Third- versus first-trimester plasma proteome in human pregnancies conceived without assistance after infertility

Plasma was sampled from the same women in the first and third trimesters of pregnancies conceived without assisted reproduction after a period of infertility. Over pregnancy the placenta grows and releases increasing amounts of hormones and proteins into the maternal blood, while some early-pregnancy products decline. The plasma was treated with a bead library that compresses the abundance range before mass spectrometry.

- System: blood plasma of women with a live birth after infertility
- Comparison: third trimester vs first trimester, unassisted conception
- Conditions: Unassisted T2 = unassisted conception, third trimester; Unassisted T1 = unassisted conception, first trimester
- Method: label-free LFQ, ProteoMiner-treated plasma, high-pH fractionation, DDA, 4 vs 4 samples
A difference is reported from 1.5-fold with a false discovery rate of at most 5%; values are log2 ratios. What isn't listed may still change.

Of 429 proteins tested, 33 were higher and 21 lower in “Unassisted T2” than in “Unassisted T1”.

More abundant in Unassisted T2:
Gene	Description	Log2 fold change	Consistent replicates	q
SVEP1	Sushi, von Willebrand factor type A, EGF and pentraxin domain-containing protein 1	+8.8	4/4	0.0002
PAPPA	Pappalysin-1	+6.7	4/4	0.04
FBN2	Fibrillin-2	+5.8	4/4	0.02
ADAM12	Disintegrin and metalloproteinase domain-containing protein 12	+5.4	4/4	0.0002
CSH2/CSH1	Chorionic somatomammotropin hormone 2	+4.9	4/4	0.0003
BMP1	Bone morphogenetic protein 1	+4.0	4/4	0.0007
MGP	Matrix Gla protein	+3.8	4/4	0.01
PSG1	Pregnancy-specific beta-1-glycoprotein 1	+3.7	4/4	0.0007
PSG11	Pregnancy-specific beta-1-glycoprotein 11	+3.7	4/4	0.0007
PRG2	Bone marrow proteoglycan	+3.5	4/4	0.04
VWF	von Willebrand factor	+3.1	4/4	0.009
PSG4	Pregnancy-specific beta-1-glycoprotein 4	+2.9	4/4	0.0003
PAMR1	Inactive serine protease PAMR1	+2.7	4/4	0.04
HTRA1	Serine protease HTRA1	+2.7	4/4	0.006
PSG2	Pregnancy-specific beta-1-glycoprotein 2	+2.6	4/4	0.006
ADAMTSL4	ADAMTS-like protein 4	+2.6	4/4	0.01
PSG9	Pregnancy-specific beta-1-glycoprotein 9	+2.5	4/4	0.0007
FN1	Fibronectin	+2.1	4/4	0.0003
TRIM8	E3 ubiquitin-protein ligase TRIM8	+2.0	4/4	0.01
LYZ	Lysozyme C	+2.0	4/4	0.03
PPP2R3A	Serine/threonine-protein phosphatase 2A regulatory subunit B'' subunit alpha	+1.7	4/4	0.04
FILIP1L	Filamin A-interacting protein 1-like	+1.7	4/4	0.01
P0DOX6	Immunoglobulin mu heavy chain	+1.5	4/4	0.03
TSKU	Tsukushi	+1.4	4/4	0.04
IGKV1-8/IGKV1-9	Immunoglobulin kappa variable 1-8	+1.4	4/4	0.05
PSG3	Pregnancy-specific beta-1-glycoprotein 3	+1.4	4/4	0.004
ATP1A1	Sodium/potassium-transporting ATPase subunit alpha-1	+1.0	4/4	0.05
FGA	Fibrinogen alpha chain	+1.0	4/4	0.01
FGG	Fibrinogen gamma chain	+1.0	4/4	0.009
FBLN1	Fibulin-1	+0.9	4/4	0.05
APOA4	Apolipoprotein A-IV	+0.9	4/4	0.05
APOC1	Apolipoprotein C-I	+0.7	4/4	0.04
FGB	Fibrinogen beta chain	+0.6	4/4	0.03

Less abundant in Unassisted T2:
Gene	Description	Log2 fold change	Consistent replicates	q
PAEP	Glycodelin	-4.8	4/4	0.008
IGKC	Immunoglobulin kappa constant	-2.8	4/4	0.0003
CGB7/CGB3/CGB2/…	Choriogonadotropin subunit beta 7	-2.4	4/4	0.03
FCN1	Ficolin-1	-2.0	4/4	0.05
HRG	Histidine-rich glycoprotein	-1.9	4/4	0.01
ADGRG2	Adhesion G-protein coupled receptor G2	-1.7	4/4	0.004
SERPINA3	Alpha-1-antichymotrypsin	-1.6	4/4	0.05
IGHG2	Immunoglobulin heavy constant gamma 2	-1.5	4/4	0.03
IGKV1-33/IGKV1D-33	Immunoglobulin kappa variable 1-33	-1.4	4/4	0.04
ANGPTL6	Angiopoietin-related protein 6	-1.4	4/4	0.03
GSN	Gelsolin	-1.3	4/4	0.02
C4BPB	C4b-binding protein beta chain	-1.2	4/4	0.03
IGHV1-2	Immunoglobulin heavy variable 1-2	-1.2	4/4	0.05
C1QA	Complement C1q subcomponent subunit A	-1.2	4/4	0.01
ADAMTS13	A disintegrin and metalloproteinase with thrombospondin motifs 13	-1.2	4/4	0.03
IGLC3	Immunoglobulin lambda constant 3	-1.1	4/4	0.03
ITIH2	Inter-alpha-trypsin inhibitor heavy chain H2	-1.1	4/4	0.02
COLEC11	Collectin-11	-1.1	4/4	0.04
ACSF2	Medium-chain acyl-CoA ligase ACSF2, mitochondrial	-1.0	4/4	0.05
CD5L	CD5 antigen-like	-0.9	4/4	0.05
F2	Prothrombin	-0.7	4/4	0.01

Many of the proteins higher in the third trimester are placental products, including pappalysin-1, ADAM12, chorionic somatomammotropin and several pregnancy-specific beta-1-glycoproteins. Choriogonadotropin beta and glycodelin, which peak early in pregnancy, are lower. Very large folds can arise when a protein is barely detected on one side.